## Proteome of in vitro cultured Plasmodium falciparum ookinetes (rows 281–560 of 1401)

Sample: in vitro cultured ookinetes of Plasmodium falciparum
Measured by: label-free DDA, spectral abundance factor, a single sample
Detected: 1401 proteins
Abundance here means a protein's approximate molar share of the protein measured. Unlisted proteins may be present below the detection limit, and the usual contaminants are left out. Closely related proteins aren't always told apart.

ubiquitin carboxyl-terminal hydrolase 13, putative (USP13): 710 ppm; eukaryotic peptide chain release factor subunit 1, putative (ERF1): 710 ppm; DNA replication licensing factor MCM3, putative (MCM3): 710 ppm; NIMA related kinase 4 (NEK4): 710 ppm; ethanolamine kinase (EK): 710 ppm; heat shock protein J2 (Pfj2): 710 ppm; eukaryotic translation initiation factor 3 subunit G, putative (EIF3G): 710 ppm; cytosolic glyoxalase II (cGLO2): 700 ppm; 26S proteasome regulatory subunit RPN3, putative (RPN3): 700 ppm; inosine-5'-monophosphate dehydrogenase (IMPDH): 700 ppm; 26S proteasome regulatory subunit RPN12, putative (RPN12): 700 ppm.
prohibitin 2 (PHB2): 700 ppm; asparagine--tRNA ligase (AsnRS): 690 ppm; exported protein 3 (EXP3): 690 ppm; Ubiquitin carboxyl-terminal hydrolase UCHL3 (UCHL3): 690 ppm; glutaredoxin 1 (GRX1): 680 ppm; acyl-CoA synthetase (ACS9): 680 ppm; Adenylosuccinate synthetase (Adss): 670 ppm; Large ribosomal subunit protein eL43 (RPL37A): 670 ppm; gamete egress protein GEP, putative (GEP): 670 ppm; ATP synthase F0 subunit b-like protein, putative (ICAP2): 670 ppm; GrpE protein homolog, mitochondrial, putative (MGE1): 670 ppm.
Bifunctional glucose-6-phosphate 1-dehydrogenase/6-phosphogluconolactonase (GluPho): 660 ppm; Hexose transporter 1 (HT1): 660 ppm; 60S ribosomal protein L36 (RPL36): 660 ppm; Ubiquitin carboxyl-terminal hydrolase UCH54 (UCH54): 660 ppm; aspartate carbamoyltransferase (ATCase): 650 ppm; 26S proteasome regulatory subunit RPN6 (RPN6): 650 ppm; DNA replication licensing factor MCM5, putative (MCM5): 650 ppm; Vacuolar protein sorting-associated protein 26 (VPS26): 640 ppm; vacuolar protein sorting-associated protein 29 (VPS29): 640 ppm; eukaryotic translation initiation factor 3 subunit D, putative (EIF3D): 640 ppm; glyoxalase I (GLO1): 640 ppm.
26S proteasome regulatory subunit RPN2, putative (RPN2): 640 ppm; Probable prefoldin subunit 6 (PFD6): 640 ppm; DNA replication licensing factor MCM6 (MCM6): 630 ppm; 26S proteasome regulatory subunit p55, putative (RPN5): 630 ppm; apoptosis-inducing factor, putative (AIF): 630 ppm; 60S ribosomal protein L31 (RPL31): 630 ppm; threonine--tRNA ligase (ThrRS): 630 ppm; secreted ookinete protein, putative (PSOP17): 620 ppm; ras-related protein Rab-5C (RAB5c): 620 ppm; acyl-CoA synthetase (ACS11): 620 ppm; eukaryotic translation initiation factor 5A (EIF5A): 620 ppm.
Calcium-dependent protein kinase 1 (CDPK1): 620 ppm; haloacid dehalogenase-like hydrolase, putative (HAD3): 620 ppm; arginine--tRNA ligase (RRS): 620 ppm; exported protein 1 (EXP1): 620 ppm; Adenylate kinase 1 (AK1): 620 ppm; cytochrome c oxidase subunit ApiCOX30, putative (ApiCOX30): 610 ppm; rRNA 2'-O-methyltransferase fibrillarin, putative (NOP1): 610 ppm; Eukaryotic translation initiation factor 2 subunit 1 (eIF2alpha): 610 ppm; high mobility group protein B2 (HMGB2): 610 ppm; dicarboxylate/tricarboxylate carrier (DTC): 600 ppm; 26S proteasome regulatory subunit RPN7, putative (RPN7): 600 ppm.
OMD protein, putative (OMD): 600 ppm; calcium-transporting ATPase (ATP6): 600 ppm; V-type H(+)-translocating pyrophosphatase, putative (VP1): 590 ppm; plasmepsin I (PMI): 590 ppm; ubiquitin-conjugating enzyme E2 (UBC): 590 ppm; Falcipain-3 (FP3): 590 ppm; aminomethyltransferase, mitochondrial, putative (GCVT): 590 ppm; U6 snRNA-associated Sm-like protein LSm8, putative (LSM8): 590 ppm; asparagine synthetase [glutamine-hydrolyzing], putative (AS): 580 ppm; 60 kDa chaperonin (CPN60): 580 ppm; eukaryotic initiation factor 4A-III, putative (EIF4A3): 580 ppm.
26S proteasome regulatory subunit RPN10, putative (RPN10): 570 ppm; targeted glyoxalase II (tGLO2): 570 ppm; high mobility group protein B1 (HMGB1): 570 ppm; exported protein family 1 (EPF1): 570 ppm; radial spoke protein 9, putative (RSP9): 570 ppm; DNA ligase I (LigI): 570 ppm; Surface protein P113 (P113): 570 ppm; 60S acidic ribosomal protein P1, putative (RPP1): 570 ppm; rhoptry-associated protein 2 (RAP2): 560 ppm; Thioredoxin reductase (TRXR): 560 ppm; bifunctional farnesyl/geranylgeranyl diphosphate synthase (FPPS/GGPPS): 560 ppm.
glycerol kinase (GK): 550 ppm; 26S proteasome regulatory subunit RPN13, putative (RPN13): 550 ppm; DNA damage-inducible protein 1 (DDI1): 550 ppm; cysteine--tRNA ligase (CysRS): 550 ppm; PhIL1 interacting protein PIP1 (PIP1): 550 ppm; secretory complex protein 61 gamma subunit (Sec61-gamma): 550 ppm; 26S proteasome regulatory subunit RPN9, putative (RPN9): 550 ppm; eukaryotic translation initiation factor 3 subunit M, putative (EIF3M): 540 ppm; cAMP-dependent protein kinase catalytic subunit (PKAc): 540 ppm; 60S ribosomal protein L23 (RPL23): 540 ppm; splicing factor U2AF small subunit, putative (U2AF1): 540 ppm.
2-oxoglutarate dehydrogenase E1 component (KDH): 540 ppm; translation machinery-associated protein 7, putative (TMA7): 540 ppm; U6 snRNA-associated Sm-like protein LSm7, putative (LSM7): 540 ppm; eukaryotic translation initiation factor 3 subunit F, putative (EIF3F): 540 ppm; Large ribosomal subunit protein eL42 (RPL44): 530 ppm; eukaryotic peptide chain release factor GTP-binding subunit, putative (ERF3): 530 ppm; Glycylpeptide N-tetradecanoyltransferase (NMT): 530 ppm; IMP-specific 5'-nucleotidase 1 (ISN1): 530 ppm; RuvB-like helicase 2 (RUVB2): 530 ppm; dihydrofolate synthase/folylpolyglutamate synthase (DHFS-FPGS): 530 ppm; signal recognition particle subunit SRP19 (SRP19): 530 ppm.
dynein light chain 1 (DLC1): 530 ppm; malate:quinone oxidoreductase (MQO): 530 ppm; Plasmodium exported protein (PHISTa), unknown function (Pfg14-748): 520 ppm; Formate-nitrite transporter (PF3D7_0316600): 520 ppm; small nuclear ribonucleoprotein Sm D3, putative (SNRPD3): 520 ppm; glideosome associated protein with multiple membrane spans 3 (GAPM3): 520 ppm; dynamin-like protein (DYN1): 520 ppm; Plasmodium exported protein (PHISTa), unknown function (GEXP17): 510 ppm; ER membrane protein complex subunit 2, putative (EMC2): 510 ppm; phosphoenolpyruvate carboxylase (PEPC): 510 ppm; Small ribosomal subunit protein eS12 (RPS12): 500 ppm.
nuclear protein localization protein 4, putative (NPL4): 500 ppm; PRE-binding protein (PREBP): 500 ppm; citrate synthase, mitochondrial, putative (CS): 500 ppm; U6 snRNA-associated Sm-like protein LSm2, putative (LSM2): 500 ppm; actin-like protein, putative (ALP1): 490 ppm; Flap endonuclease 1 (FEN1): 490 ppm; ATP-dependent RNA helicase DBP5 (DBP5): 490 ppm; Plasmepsin II (PMII): 490 ppm; H/ACA ribonucleoprotein complex subunit 4, putative (CBF5): 490 ppm; ATP synthase subunit O, mitochondrial, putative (OSCP): 480 ppm; CCR4-NOT transcription complex subunit 2, putative (NOT2): 480 ppm.
tudor staphylococcal nuclease (TSN): 480 ppm; WD repeat-containing protein 16, putative (WDR16): 480 ppm; glutamate dehydrogenase, putative (GDH3): 470 ppm; phosducin-like protein 3, putative (PhLP3): 470 ppm; ATP synthase-associated protein, putative (ATPTG6): 470 ppm; succinate dehydrogenase subunit 4, putative (SDH4): 470 ppm; early transcribed membrane protein 8 (ETRAMP8): 470 ppm; ubiquitin-like protein Nedd8 (NEDD8): 470 ppm; Merozoite surface protein 1 (MSP1): 470 ppm; protein transport protein SEC23 (SEC23): 470 ppm; eukaryotic translation initiation factor 3 subunit E, putative (EIF3E): 460 ppm.
protein phosphatase PPM2, protein phosphatase 2C (PPM2): 460 ppm; cytochrome c oxidase subunit 6A, putative (COX6A): 460 ppm; tubulin gamma chain (g-tub): 460 ppm; fumarate hydratase (FH): 460 ppm; serine/threonine protein phosphatase 2B catalytic subunit A (CNA): 460 ppm; Arginase (ARG): 460 ppm; clathrin heavy chain, putative (CHC): 460 ppm; phenylalanine--tRNA ligase alpha subunit (cPheRS): 460 ppm; rhoptry-associated protein 3 (RAP3): 460 ppm; pre-mRNA-processing factor 19, putative (PRPF19): 460 ppm; High molecular weight rhoptry protein 3 (RhopH3): 450 ppm.
translocation protein SEC63, putative (SEC63): 450 ppm; ATP synthase-associated protein, putative (ATPk): 450 ppm; protein phosphatase PPM3, putative (PPM3): 450 ppm; Golgi to ER traffic protein 4 (GET4): 450 ppm; nuclear movement protein, putative (NUDC): 440 ppm; ER membrane protein complex subunit 1, putative (EMC1): 440 ppm; ADP-ribosylation factor GTPase-activating protein 1 (ARFGAP1): 440 ppm; eukaryotic translation initiation factor 3 subunit C, putative (EIF3C): 440 ppm; conserved Plasmodium protein, unknown function (GEXP03): 440 ppm; importin alpha re-exporter, putative (CSE1): 440 ppm; peroxiredoxin (nPrx): 440 ppm.
adenylosuccinate lyase (ADSL): 430 ppm; arginyl-tRNA--protein transferase (ATEL1): 430 ppm; EH domain-containing protein (EHD): 430 ppm; RNA lariat debranching enzyme, putative (DBR1): 430 ppm; DNA topoisomerase 2 (TOP2): 430 ppm; translocation protein SEC62, putative (SEC62): 420 ppm; aspartate transaminase (AspAT): 420 ppm; ubiquitin domain-containing protein DSK2, putative (DSK2): 420 ppm; glycine--tRNA ligase (GlyRS): 420 ppm; superoxide dismutase (FeSOD): 420 ppm; ABC transporter E family member 1, putative (ABCE1): 410 ppm.
RNA-binding protein musashi, putative (HoMu): 410 ppm; 60S ribosomal protein L37 (RPL37): 410 ppm; glycogen synthase kinase-3 beta (GSK3beta): 410 ppm; pre-mRNA-splicing factor BUD31, putative (BUD31): 410 ppm; P-type sodium-transporting ATPase4 (ATP4): 410 ppm; signal recognition particle subunit SRP14 (SRP14): 410 ppm; U6 snRNA-associated Sm-like protein LSm4, putative (LSM4): 410 ppm; aurora-related kinase ARK1 (ARK1): 400 ppm; protein YOP1, putative (YOP1): 400 ppm; eukaryotic translation initiation factor 3 subunit H, putative (EIF3H): 400 ppm; small nuclear ribonucleoprotein G, putative (SNRPG): 400 ppm.
actin-like protein, putative (ALP2b): 400 ppm; signal recognition particle receptor subunit beta, putative (SRPRB): 400 ppm; vacuolar protein sorting-associated protein 35, putative (VPS35): 400 ppm; RNA-splicing ligase RtcB homolog (RTCB): 400 ppm; phosphoglucomutase-2 (PGM2): 400 ppm; respiratory chain complex 2 associated protein 3 (C2AP3): 400 ppm; deoxyhypusine synthase (DHS): 400 ppm; DNA-directed RNA polymerases I, II, and III subunit RPABC3, putative (RPB8): 400 ppm; protein SOC3, putative (SOC3): 400 ppm; 60S ribosomal protein L29, putative (RPL29): 400 ppm; Phospholipid scramblase (PLSCR): 400 ppm.
CDP-diacylglycerol--inositol 3-phosphatidyltransferase (PIS): 390 ppm; H/ACA ribonucleoprotein complex subunit 1, putative (GAR1): 390 ppm; membrane associated histidine-rich protein 1 (MAHRP1): 390 ppm; multiprotein-bridging factor 1, putative (MBF1): 390 ppm; major facilitator superfamily-related transporter, putative (MFR4): 390 ppm; glutathione peroxidase-like thioredoxin peroxidase (TPx(Gl)): 390 ppm; eukaryotic translation initiation factor 3 subunit L, putative (EIF3L): 390 ppm; activator of Hsp90 ATPase (AHA1): 390 ppm; peptidyl-prolyl cis-trans isomerase (CYP23): 380 ppm; Serine-repeat antigen protein 5 (SERA5): 380 ppm; ER membrane protein complex subunit 7, putative (EMC7): 380 ppm.
chloroquine resistance transporter (CRT): 380 ppm; Large ribosomal subunit protein P2 (MAL3P3.19): 380 ppm; Ookinete surface protein PIMMS43 (PIMMS43): 370 ppm; tryptophan--tRNA ligase (cTrpRS): 370 ppm; ER lumen protein retaining receptor (ERD2): 370 ppm; orotate phosphoribosyltransferase (OPRT): 370 ppm; ubiquitin carboxyl-terminal hydrolase 14 (USP14): 370 ppm; KH domain-containing protein, putative (KH1): 370 ppm; coatomer subunit beta, putative (SEC27): 370 ppm; Glutathione reductase (GR): 370 ppm; conserved Plasmodium protein, unknown function (OBC13): 370 ppm.
polyubiquitin binding protein, putative (DOA1): 370 ppm; respiratory chain complex 3 associated protein 1 (C3AP1): 370 ppm; bis(5'-nucleosyl)-tetraphosphatase [asymmetrical] (Ap4AH): 370 ppm; 1-acyl-sn-glycerol-3-phosphate acyltransferase, putative (LPAAT): 370 ppm; Signal peptidase complex catalytic subunit SEC11 (SEC11): 360 ppm; protein transport protein SEC22 (SEC22): 360 ppm; nucleolar protein 5, putative (NOP5): 360 ppm; flavoprotein subunit of succinate dehydrogenase (SDHA): 360 ppm; gamma-glutamylcysteine synthetase (gammaGCS): 360 ppm; ATP synthase-associated protein, putative (ATPTG4): 360 ppm; U5 small nuclear ribonucleoprotein component, putative (EFTUD2): 350 ppm.
kinetochore protein NUF2, putative (NUF2): 350 ppm; ATPase ASNA1 homolog (PFD0725c): 350 ppm; signal peptidase complex subunit 3, putative (SPC3): 350 ppm; histidine triad nucleotide-binding protein 1 (HINT1): 350 ppm; centrin-3 (CEN3): 350 ppm; signal recognition particle subunit SRP54 (SRP54): 350 ppm; translocation protein SEC66, putative (SEC66): 350 ppm; type II NADH:ubiquinone oxidoreductase (NDH2): 350 ppm; alanine--tRNA ligase (AlaRS): 350 ppm; coatomer subunit gamma, putative (SEC21): 350 ppm; Falstatin (ICP): 340 ppm.
nucleolar protein 56, putative (NOP56): 340 ppm; cytochrome c oxidase subunit ApiCOX16, putative (ApiCOX16): 340 ppm; cyclase-associated protein (CAP): 340 ppm; mitochondrial import receptor subunit TOM40, putative (TOM40): 340 ppm; cytochrome c oxidase subunit 4, putative (COX4): 340 ppm; ATP synthase-associated protein, putative (ATPTG9): 340 ppm; dynein heavy chain, putative (N/A): 340 ppm; choline kinase (CK): 340 ppm; protein transport protein Sec24A (SEC24A): 340 ppm; parasite-infected erythrocyte surface protein (PIESP15): 340 ppm; eukaryotic translation initiation factor 3 subunit A, putative (EIF3A): 340 ppm.
alpha-soluble NSF attachment protein, putative (alphaSNAP): 340 ppm; phosphoinositide phosphatase SAC1 (SAC1): 340 ppm; ribosome-interacting GTPase 1, putative (RBG1): 340 ppm; protein transport protein SEC61 subunit alpha (SEC61A): 330 ppm; heterochromatin protein 1 (HP1): 330 ppm; armadillo-type repeat protein ATRP (ATRP): 330 ppm; Vacuolar iron transporter (VIT): 330 ppm; U4/U6 snRNA-associated-splicing factor, putative (PRP24): 330 ppm; stomatin-like protein, putative (STOML): 330 ppm; SNARE protein, putative (YKT6.2): 330 ppm; heat shock protein 101 (HSP101): 330 ppm.
inner membrane complex sub-compartment protein 3 (ISP3): 330 ppm; Plasmodium exported protein, unknown function (GEXP13): 330 ppm; SUMO-activating enzyme subunit 1 (AOS1): 330 ppm; sortilin (SORTLR): 330 ppm; DNA-directed RNA polymerases I, II, and III subunit RPABC1, putative (RPB5): 330 ppm; Pyridoxal 5'-phosphate synthase subunit PDX2 (PDX2): 320 ppm; dynamin-like protein, putative (DRPC): 320 ppm; cullin-1 (CUL1): 320 ppm; protein arginine N-methyltransferase 1 (PRMT1): 320 ppm; CCR4-NOT transcription complex subunit NOT1-G, putative (NOT1-G): 320 ppm; protein transport protein SEC31 (SEC31): 320 ppm.
CTP synthase (CTPS): 320 ppm; Uncharacterized protein MAL13P1.336 (MAL13P1.336): 320 ppm; Dynein heavy chain-like protein 2 (PF11_0240): 320 ppm; chaperone protein ClpB1 (ClpB1): 320 ppm; ATP synthase-associated protein, putative (ATPTG2): 320 ppm; U6 snRNA-associated Sm-like protein LSm3, putative (LSM3): 320 ppm; 60S ribosomal protein L19 (RPL19): 320 ppm; Leucine-rich repeat and coiled-coil domain-containing protein PF3D7_0703800 (PF07_0014): 320 ppm; signal recognition particle receptor subunit alpha, putative (SRPR-alpha): 320 ppm; SRAP domain-containing protein, putative (SRAP1): 320 ppm; rhoptry neck protein 3 (RON3): 320 ppm.
centrosomal protein CEP135, putative (CEP135): 310 ppm; 26S proteasome regulatory subunit RPN11, putative (RPN11): 310 ppm; serine/threonine protein phosphatase 2A activator (PTPA): 310 ppm; merozoite surface protein 8 (MSP8): 310 ppm; serine/threonine protein kinase (SRPK1): 310 ppm.